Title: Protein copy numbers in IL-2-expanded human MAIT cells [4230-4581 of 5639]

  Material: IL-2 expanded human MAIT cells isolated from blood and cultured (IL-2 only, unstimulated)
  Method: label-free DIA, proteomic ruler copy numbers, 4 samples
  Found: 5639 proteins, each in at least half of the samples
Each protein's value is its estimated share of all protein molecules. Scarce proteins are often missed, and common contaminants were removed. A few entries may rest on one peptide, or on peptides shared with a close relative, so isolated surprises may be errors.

rank	gene	name	abundance (ppm)
4230	AKAP13	A-kinase anchor protein 13	2.7
4231	TXNL4B	Thioredoxin-like protein 4B	2.7
4232	TDP2	Tyrosyl-DNA phosphodiesterase 2	2.7
4233	DCAF11	DDB1- and CUL4-associated factor 11	2.7
4234	DPYD	Dihydropyrimidine dehydrogenase [NADP(+)]	2.7
4235	CAAP1	Caspase activity and apoptosis inhibitor 1	2.7
4236	UBIAD1	UbiA prenyltransferase domain-containing protein 1	2.7
4237	PHF8	Histone lysine demethylase PHF8	2.7
4238	NCK2	Cytoplasmic protein NCK2	2.7
4239	TOP1MT	DNA topoisomerase I, mitochondrial	2.7
4240	OSBPL9	Oxysterol-binding protein-related protein 9	2.7
4241	CCDC25	Coiled-coil domain-containing protein 25	2.7
4242	EHBP1L1	EH domain-binding protein 1-like protein 1	2.7
4243	PHAX	Phosphorylated adapter RNA export protein	2.7
4244	COQ9	Ubiquinone biosynthesis protein COQ9, mitochondrial	2.7
4245	TTC7A	Tetratricopeptide repeat protein 7A	2.7
4246	CRTAM	Cytotoxic and regulatory T-cell molecule	2.7
4247	RMND5A	E3 ubiquitin-protein transferase RMND5A	2.7
4248	RIPOR2	Rho family-interacting cell polarization regulator 2	2.7
4249	POT1	Protection of telomeres protein 1	2.7
4250	PARVB	Beta-parvin	2.7
4251	NFU1	NFU1 iron-sulfur cluster scaffold homolog, mitochondrial	2.7
4252	IPO8	Importin-8	2.7
4253	YTHDC2	3'-5' RNA helicase YTHDC2	2.7
4254	CD96	T-cell surface protein tactile	2.7
4255	FNTB	Protein farnesyltransferase subunit beta	2.7
4256	ZFAND1	AN1-type zinc finger protein 1	2.7
4257	MLF2	Myeloid leukemia factor 2	2.7
4258	SAP130	Histone deacetylase complex subunit SAP130	2.6
4259	INCENP	Inner centromere protein	2.6
4260	VIPAS39	Spermatogenesis-defective protein 39 homolog	2.6
4261	LDAH	Lipid droplet-associated hydrolase	2.6
4262	SDR39U1	Epimerase family protein SDR39U1	2.6
4263	DMAC2	Distal membrane-arm assembly complex protein 2	2.6
4264	HTT	Huntingtin	2.6
4265	GPATCH4	G patch domain-containing protein 4	2.6
4266	INO80C	INO80 complex subunit C	2.6
4267	HLA-DQA1	HLA class II histocompatibility antigen, DQ alpha 1 chain	2.6
4268	BPGM	Bisphosphoglycerate mutase	2.6
4269	IDS	Iduronate 2-sulfatase	2.6
4270	TLCD3A	TLC domain-containing protein 3A	2.6
4271	IL18R1	Interleukin-18 receptor 1	2.6
4272	PLA2G15	Lysosomal phospholipase A and acyltransferase	2.6
4273	ITK	Tyrosine-protein kinase ITK/TSK	2.6
4274	UBAC2	Ubiquitin-associated domain-containing protein 2	2.6
4275	TP53BP1	TP53-binding protein 1	2.6
4276	SLC25A17	Peroxisomal membrane protein PMP34	2.6
4277	RPS6KA4	Ribosomal protein S6 kinase alpha-4	2.6
4278	CASP6	Caspase-6	2.6
4279	CYB5R4	Cytochrome b5 reductase 4	2.6
4280	MON1B	Vacuolar fusion protein MON1 homolog B	2.6
4281	GOLGA7	Golgin subfamily A member 7	2.6
4282	UBP1	Upstream-binding protein 1	2.6
4283	INPP5B	Type II inositol 1,4,5-trisphosphate 5-phosphatase	2.6
4284	STX8	Syntaxin-8	2.6
4285	SCFD2	Sec1 family domain-containing protein 2	2.6
4286	SPATA13	Spermatogenesis-associated protein 13	2.6
4287	CHCHD6	MICOS complex subunit MIC25	2.6
4288	PRRC2A	Protein PRRC2A	2.6
4289	WDR54	WD repeat-containing protein 54	2.6
4290	GGA3	ADP-ribosylation factor-binding protein GGA3	2.6
4291	HPDL	4-hydroxyphenylpyruvate dioxygenase-like protein	2.6
4292	RAF1	RAF proto-oncogene serine/threonine-protein kinase	2.6
4293	CIZ1	Cip1-interacting zinc finger protein	2.6
4294	SLC25A46	Mitochondrial outer membrane protein SLC25A46	2.6
4295	STARD3	StAR-related lipid transfer protein 3	2.6
4296	TBC1D24	TBC1 domain family member 24	2.6
4297	PGM2L1	Glucose 1,6-bisphosphate synthase	2.6
4298	MOCS2	Molybdopterin synthase catalytic subunit	2.6
4299	FASTKD2	FAST kinase domain-containing protein 2, mitochondrial	2.6
4300	CCR5	C-C chemokine receptor type 5	2.6
4301	UBFD1	Ubiquitin domain-containing protein UBFD1	2.6
4302	PXMP4	Peroxisomal membrane protein 4	2.6
4303	CCNDBP1	Cyclin-D1-binding protein 1	2.6
4304	USP48	Ubiquitin carboxyl-terminal hydrolase 48	2.6
4305	PXMP2	Peroxisomal membrane protein 2	2.6
4306	TYK2	Non-receptor tyrosine-protein kinase TYK2	2.6
4307	RPP25L	Ribonuclease P protein subunit p25-like protein	2.5
4308	THUMPD3	tRNA (guanine(6)-N(2))-methyltransferase THUMP3	2.5
4309	TTF2	Transcription termination factor 2	2.5
4310	ATP11B	Phospholipid-transporting ATPase IF	2.5
4311	COG8	Conserved oligomeric Golgi complex subunit 8	2.5
4312	CNOT10	CCR4-NOT transcription complex subunit 10	2.5
4313	EXOG	Nuclease EXOG, mitochondrial	2.5
4314	JUN	Transcription factor Jun	2.5
4315	DNAJC21	DnaJ homolog subfamily C member 21	2.5
4316	ACTR5	Actin-related protein 5	2.5
4317	ABCD1	ATP-binding cassette sub-family D member 1	2.5
4318	CLEC2D	C-type lectin domain family 2 member D	2.5
4319	GABPB1	GA-binding protein subunit beta-1	2.5
4320	FAM133B	Protein FAM133B	2.5
4321	CXCR4	C-X-C chemokine receptor type 4	2.5
4322	YIPF3	Protein YIPF3	2.5
4323	MRPL42	Large ribosomal subunit protein mL42	2.5
4324	MCEE	Methylmalonyl-CoA epimerase, mitochondrial	2.5
4325	CLIC5	Chloride intracellular channel protein 5	2.5
4326	CCNL1	Cyclin-L1	2.5
4327	CDC45	Cell division control protein 45 homolog	2.5
4328	DHX29	ATP-dependent RNA helicase DHX29	2.5
4329	INTS6	Integrator complex subunit 6	2.5
4330	SF3B5	Splicing factor 3B subunit 5	2.5
4331	AURKA	Aurora kinase A	2.4
4332	ABHD3	Phospholipase ABHD3	2.4
4333	SDE2	Splicing regulator SDE2	2.4
4334	BCKDK	Branched-chain alpha-ketoacid dehydrogenase kinase	2.4
4335	PIK3AP1	Phosphoinositide 3-kinase adapter protein 1	2.4
4336	ZNF638	Zinc finger protein 638	2.4
4337	ZC3H7B	Zinc finger CCCH domain-containing protein 7B	2.4
4338	DCTPP1	dCTP pyrophosphatase 1	2.4
4339	IKBKE	Inhibitor of nuclear factor kappa-B kinase subunit epsilon	2.4
4340	GALNS	N-acetylgalactosamine-6-sulfatase	2.4
4341	NCOR1	Nuclear receptor corepressor 1	2.4
4342	AFDN	Afadin	2.4
4343	PPP1R16B	Protein phosphatase 1 regulatory inhibitor subunit 16B	2.4
4344	CDK4	Cyclin-dependent kinase 4	2.4
4345	ARG1	Arginase-1	2.4
4346	VARS2	Valine--tRNA ligase, mitochondrial	2.4
4347	TRGC2	T cell receptor gamma constant 2	2.4
4348	FNBP4	Formin-binding protein 4	2.4
4349	BRD7	Bromodomain-containing protein 7	2.4
4350	WDR48	WD repeat-containing protein 48	2.4
4351	EOGT	EGF domain-specific O-linked N-acetylglucosamine transferase	2.4
4352	ZNF787	Zinc finger protein 787	2.4
4353	RSF1	Remodeling and spacing factor 1	2.4
4354	CD7	T-cell antigen CD7	2.4
4355	MECR	Enoyl-[acyl-carrier-protein] reductase, mitochondrial	2.4
4356	TRAPPC8	Trafficking protein particle complex subunit 8	2.4
4357	SAT2	Thialysine N-epsilon-acetyltransferase	2.4
4358	AKAP8L	A-kinase anchor protein 8-like	2.4
4359	TTC9C	Tetratricopeptide repeat protein 9C	2.4
4360	SIRT6	NAD-dependent protein deacylase sirtuin-6	2.4
4361	RAPGEF1	Rap guanine nucleotide exchange factor 1	2.3
4362	KIF5C	Kinesin heavy chain isoform 5C	2.3
4363	SMC5	Structural maintenance of chromosomes protein 5	2.3
4364	ARHGAP27	Rho GTPase-activating protein 27	2.3
4365	GATAD1	GATA zinc finger domain-containing protein 1	2.3
4366	SURF6	Surfeit locus protein 6	2.3
4367	SBNO1	Protein strawberry notch homolog 1	2.3
4368	UCKL1	Uridine-cytidine kinase-like 1	2.3
4369	KLRK1	NKG2-D type II integral membrane protein	2.3
4370	ZNF593	Zinc finger protein 593	2.3
4371	CTU2	Cytoplasmic tRNA 2-thiolation protein 2	2.3
4372	SLC30A6	Zinc transporter 6	2.3
4373	IQSEC1	IQ motif and SEC7 domain-containing protein 1	2.3
4374	TFB1M	Dimethyladenosine transferase 1, mitochondrial	2.3
4375	PINX1	PIN2/TERF1-interacting telomerase inhibitor 1	2.3
4376	INTS2	Integrator complex subunit 2	2.3
4377	SP1	Transcription factor Sp1	2.3
4378	ACY1	Aminoacylase-1	2.3
4379	ORAI1	Calcium release-activated calcium channel protein 1	2.3
4380	CDYL	Chromodomain Y-like protein	2.3
4381	CHD1	Chromodomain-helicase-DNA-binding protein 1	2.3
4382	TSPAN15	Tetraspanin-15	2.3
4383	USP28	Ubiquitin carboxyl-terminal hydrolase 28	2.3
4384	FBXL18	F-box/LRR-repeat protein 18	2.3
4385	LARP4	La-related protein 4	2.3
4386	LPP	Lipoma-preferred partner	2.3
4387	PPP1R21	Protein phosphatase 1 regulatory subunit 21	2.3
4388	NOP53	Ribosome biogenesis protein NOP53	2.3
4389	CHMP2B	Charged multivesicular body protein 2b	2.3
4390	DNMT3A	DNA (cytosine-5)-methyltransferase 3A	2.3
4391	RIF1	Telomere-associated protein RIF1	2.3
4392	CASP9	Caspase-9	2.3
4393	RNF138	E3 ubiquitin-protein ligase RNF138	2.3
4394	HAUS5	HAUS augmin-like complex subunit 5	2.3
4395	THAP12	52 kDa repressor of the inhibitor of the protein kinase	2.2
4396	ANAPC4	Anaphase-promoting complex subunit 4	2.2
4397	RASA1	Ras GTPase-activating protein 1	2.2
4398	AACS	Acetoacetyl-CoA synthetase	2.2
4399	NAT1	Arylamine N-acetyltransferase 1	2.2
4400	NAA25	N-alpha-acetyltransferase 25, NatB auxiliary subunit	2.2
4401	TAF5	Transcription initiation factor TFIID subunit 5	2.2
4402	SGF29	SAGA-associated factor 29	2.2
4403	ARK2N	Protein ARK2N	2.2
4404	RBM6	RNA-binding protein 6	2.2
4405	USF2	Upstream stimulatory factor 2	2.2
4406	HAUS4	HAUS augmin-like complex subunit 4	2.2
4407	TTC27	Tetratricopeptide repeat protein 27	2.2
4408	TAF7	Transcription initiation factor TFIID subunit 7	2.2
4409	SCYL3	Protein-associating with the carboxyl-terminal domain of ezrin	2.2
4410	ANAPC1	Anaphase-promoting complex subunit 1	2.2
4411	RBM15B	Putative RNA-binding protein 15B	2.2
4412	LIMK2	LIM domain kinase 2	2.2
4413	BLOC1S5	Biogenesis of lysosome-related organelles complex 1 subunit 5	2.2
4414	RPP38	Ribonuclease P protein subunit p38	2.2
4415	NEDD4	E3 ubiquitin-protein ligase NEDD4	2.2
4416	ERAP2	Endoplasmic reticulum aminopeptidase 2	2.2
4417	WDR91	WD repeat-containing protein 91	2.2
4418	FXN	Frataxin, mitochondrial	2.2
4419	KIF13B	Kinesin-like protein KIF13B	2.2
4420	DOHH	Deoxyhypusine hydroxylase	2.2
4421	GATA3	Trans-acting T-cell-specific transcription factor GATA-3	2.2
4422	CD84	SLAM family member 5	2.2
4423	CSNK1E	Casein kinase I isoform epsilon	2.2
4424	GCFC2	Intron Large complex component GCFC2	2.2
4425	MAN1A2	Mannosyl-oligosaccharide 1,2-alpha-mannosidase IB	2.2
4426	SLC29A1	Equilibrative nucleoside transporter 1	2.2
4427	BATF	Basic leucine zipper transcriptional factor ATF-like	2.2
4428	STARD7	StAR-related lipid transfer protein 7, mitochondrial	2.2
4429	TRIP10	Cdc42-interacting protein 4	2.2
4430	NSD3	Histone-lysine N-methyltransferase NSD3	2.2
4431	HIF1AN	Hypoxia-inducible factor 1-alpha inhibitor	2.2
4432	HAUS6	HAUS augmin-like complex subunit 6	2.2
4433	SCYL2	SCY1-like protein 2	2.2
4434	MMP25	Matrix metalloproteinase-25	2.2
4435	MIDEAS	Mitotic deacetylase-associated SANT domain protein	2.2
4436	RBM19	Probable RNA-binding protein 19	2.1
4437	NFATC3	Nuclear factor of activated T-cells, cytoplasmic 3	2.1
4438	DAPK2	Death-associated protein kinase 2	2.1
4439	ZFPL1	Zinc finger protein-like 1	2.1
4440	SPATS2L	SPATS2-like protein	2.1
4441	AGO1	Protein argonaute-1	2.1
4442	WHR1	Winged helix repair factor 1	2.1
4443	SUMF1	Formylglycine-generating enzyme	2.1
4444	FCHSD1	F-BAR and double SH3 domains protein 1	2.1
4445	ZCCHC17	Zinc finger CCHC domain-containing protein 17	2.1
4446	MCUR1	Mitochondrial calcium uniporter regulator 1	2.1
4447	PHYKPL	5-phosphohydroxy-L-lysine phospho-lyase	2.1
4448	UTP20	Small subunit processome component 20 homolog	2.1
4449	PPP1R11	E3 ubiquitin-protein ligase PPP1R11	2.1
4450	GALNT4	Polypeptide N-acetylgalactosaminyltransferase 4	2.1
4451	SHCBP1	SHC SH2 domain-binding protein 1	2.1
4452	POLR3C	DNA-directed RNA polymerase III subunit RPC3	2.1
4453	GALNT7	N-acetylgalactosaminyltransferase 7	2.1
4454	INTS12	Integrator complex subunit 12	2.1
4455	B3GALT6	Beta-1,3-galactosyltransferase 6	2.1
4456	PHF14	PHD finger protein 14	2.1
4457	GBA1	Lysosomal acid glucosylceramidase	2.1
4458	CREBBP	CREB-binding protein	2.1
4459	LSM14B	Protein LSM14 homolog B	2.1
4460	CSNK1D	Casein kinase I isoform delta	2.1
4461	BRD1	Bromodomain-containing protein 1	2.1
4462	EIF4ENIF1	Eukaryotic translation initiation factor 4E transporter	2.1
4463	DUS2	tRNA-dihydrouridine(20) synthase [NAD(P)+]-like	2.1
4464	XPO4	Exportin-4	2.1
4465	NFKBIB	NF-kappa-B inhibitor beta	2.1
4466	VAV2	Guanine nucleotide exchange factor VAV2	2.1
4467	GFM2	Ribosome-releasing factor 2, mitochondrial	2.1
4468	BNIP2	BCL2/adenovirus E1B 19 kDa protein-interacting protein 2	2.1
4469	SLC35D1	Nucleotide sugar transporter SLC35D1	2.1
4470	UHRF2	E3 ubiquitin-protein ligase UHRF2	2.1
4471	ZBP1	Z-DNA-binding protein 1	2.1
4472	C5orf22	UPF0489 protein C5orf22	2
4473	SUV39H1	Histone-lysine N-methyltransferase SUV39H1	2
4474	PHF1	PHD finger protein 1	2
4475	TCP11L1	T-complex protein 11-like protein 1	2
4476	PHF23	PHD finger protein 23	2
4477	MEAK7	MTOR-associated protein MEAK7	2
4478	GSTZ1	Maleylacetoacetate isomerase	2
4479	SGSH	N-sulphoglucosamine sulphohydrolase	2
4480	ATG16L1	Autophagy-related protein 16-1	2
4481	AAMDC	Mth938 domain-containing protein	2
4482	ALG9	Alpha-1,2-mannosyltransferase ALG9	2
4483	QRSL1	Glutamyl-tRNA(Gln) amidotransferase subunit A, mitochondrial	2
4484	WDR4	tRNA (guanine-N(7)-)-methyltransferase non-catalytic subunit WDR4	2
4485	TBC1D23	TBC1 domain family member 23	2
4486	SUGP2	SURP and G-patch domain-containing protein 2	2
4487	FBXO22	F-box only protein 22	2
4488	RPS6KB2	Ribosomal protein S6 kinase beta-2	2
4489	COQ3	Ubiquinone biosynthesis O-methyltransferase, mitochondrial	2
4490	DIPK2A	Divergent protein kinase domain 2A	2
4491	ZFX	Zinc finger X-chromosomal protein	2
4492	B3GLCT	Beta-1,3-glucosyltransferase	2
4493	MORF4L2	Mortality factor 4-like protein 2	2
4494	NAXD	ATP-dependent (S)-NAD(P)H-hydrate dehydratase	2
4495	PORCN	Protein-serine O-palmitoleoyltransferase porcupine	2
4496	UBE2J1	Ubiquitin-conjugating enzyme E2 J1	2
4497	USE1	Vesicle transport protein USE1	2
4498	SMYD3	Histone-lysine N-methyltransferase SMYD3	2
4499	SGTB	Small glutamine-rich tetratricopeptide repeat-containing protein beta	2
4500	NT5DC2	5'-nucleotidase domain-containing protein 2	2
4501	FAR1	Fatty acyl-CoA reductase 1	2
4502	TUBGCP4	Gamma-tubulin complex component 4	2
4503	SH2D3C	SH2 domain-containing protein 3C	2
4504	SLC25A13	Electrogenic aspartate/glutamate antiporter SLC25A13, mitochondrial	2
4505	SIRT7	NAD-dependent protein deacetylase sirtuin-7	2
4506	UXS1	UDP-glucuronic acid decarboxylase 1	2
4507	INPP1	Inositol polyphosphate 1-phosphatase	2
4508	BAD	Bcl2-associated agonist of cell death	2
4509	CCDC71L	Coiled-coil domain-containing protein 71L	2
4510	LIG4	DNA ligase 4	2
4511	HCFC2	Host cell factor 2	2
4512	C3orf38	Uncharacterized protein C3orf38	2
4513	FCHO1	F-BAR domain only protein 1	2
4514	RSBN1	Lysine-specific demethylase 9	2
4515	CLK1	Dual specificity protein kinase CLK1	2
4516	KLHDC4	Kelch domain-containing protein 4	2
4517	LRRC41	Leucine-rich repeat-containing protein 41	2
4518	ATP2C1	Calcium-transporting ATPase type 2C member 1	2
4519	TRMT11	tRNA (guanine(10)-N(2))-methyltransferase TRMT11	2
4520	SMARCAL1	SWI/SNF-related matrix-associated actin-dependent regulator of chromatin subfamily A-like protein 1	2
4521	SP2	Transcription factor Sp2	2
4522	PAXIP1	PAX-interacting protein 1	2
4523	RBM38	RNA-binding protein 38	1.9
4524	MED14	Mediator of RNA polymerase II transcription subunit 14	1.9
4525	ZMYND8	MYND-type zinc finger-containing chromatin reader ZMYND8	1.9
4526	COG1	Conserved oligomeric Golgi complex subunit 1	1.9
4527	MARCKSL1	MARCKS-related protein	1.9
4528	MED24	Mediator of RNA polymerase II transcription subunit 24	1.9
4529	PEDS1	Plasmanylethanolamine desaturase 1	1.9
4530	TNF	Tumor necrosis factor	1.9
4531	METTL14	N(6)-adenosine-methyltransferase non-catalytic subunit METTL14	1.9
4532	NGLY1	Peptide-N(4)-(N-acetyl-beta-glucosaminyl)asparagine amidase	1.9
4533	RSBN1L	Lysine-specific demethylase RSBN1L	1.9
4534	VPS37A	Vacuolar protein sorting-associated protein 37A	1.9
4535	F8A1	40-kDa huntingtin-associated protein	1.9
4536	RARS2	Probable arginine--tRNA ligase, mitochondrial	1.9
4537	UBE4B	Ubiquitin conjugation factor E4 B	1.9
4538	CLIP4	CAP-Gly domain-containing linker protein 4	1.9
4539	ASDURF	ASNSD1 upstream open reading frame protein	1.9
4540	TRNAU1AP	tRNA selenocysteine 1-associated protein 1	1.9
4541	FAM136A	Protein FAM136A	1.9
4542	SYVN1	E3 ubiquitin-protein ligase synoviolin	1.9
4543	RBBP6	E3 ubiquitin-protein ligase RBBP6	1.9
4544	GLE1	mRNA export factor GLE1	1.9
4545	PIAS1	E3 SUMO-protein ligase PIAS1	1.9
4546	RFXAP	Regulatory factor X-associated protein	1.9
4547	URB1	Nucleolar pre-ribosomal-associated protein 1	1.9
4548	PDLIM5	PDZ and LIM domain protein 5	1.9
4549	DHX37	Probable ATP-dependent RNA helicase DHX37	1.9
4550	RPTOR	Regulatory-associated protein of mTOR	1.9
4551	SLC41A3	Solute carrier family 41 member 3	1.9
4552	CCDC127	Coiled-coil domain-containing protein 127	1.9
4553	CLCN7	H(+)/Cl(-) exchange transporter 7	1.9
4554	ANKLE2	Ankyrin repeat and LEM domain-containing protein 2	1.9
4555	TNFSF4	Tumor necrosis factor ligand superfamily member 4	1.9
4556	SQLE	Squalene monooxygenase	1.9
4557	MCM3AP	Germinal-center associated nuclear protein	1.9
4558	PRPF18	Pre-mRNA-splicing factor 18	1.9
4559	TAF10	Transcription initiation factor TFIID subunit 10	1.9
4560	LENG8	Leukocyte receptor cluster member 8	1.9
4561	GSPT2	Eukaryotic peptide chain release factor GTP-binding subunit ERF3B	1.9
4562	STAM2	Signal transducing adapter molecule 2	1.8
4563	MED1	Mediator of RNA polymerase II transcription subunit 1	1.8
4564	MOCS3	Adenylyltransferase and sulfurtransferase MOCS3	1.8
4565	PARS2	Probable proline--tRNA ligase, mitochondrial	1.8
4566	RAB3GAP1	Rab3 GTPase-activating protein catalytic subunit	1.8
4567	CHAC2	Glutathione-specific gamma-glutamylcyclotransferase 2	1.8
4568	EXOC6B	Exocyst complex component 6B	1.8
4569	RIMOC1	RAB7A-interacting MON1-CCZ1 complex subunit 1	1.8
4570	TMEM68	DGAT1/2-independent enzyme synthesizing storage lipids	1.8
4571	MIA3	Transport and Golgi organization protein 1 homolog	1.8
4572	MRPS10	Small ribosomal subunit protein uS10m	1.8
4573	ABHD15	Protein ABHD15	1.8
4574	URB2	Unhealthy ribosome biogenesis protein 2 homolog	1.8
4575	CRACR2A	EF-hand calcium-binding domain-containing protein 4B	1.8
4576	UTP25	U3 small nucleolar RNA-associated protein 25 homolog	1.8
4577	MKNK1	MAP kinase-interacting serine/threonine-protein kinase 1	1.8
4578	QSOX2	Sulfhydryl oxidase 2	1.8
4579	TADA2B	Transcriptional adapter 2-beta	1.8
4580	FOCAD	Focadhesin	1.8
4581	KAT8	Histone acetyltransferase KAT8	1.8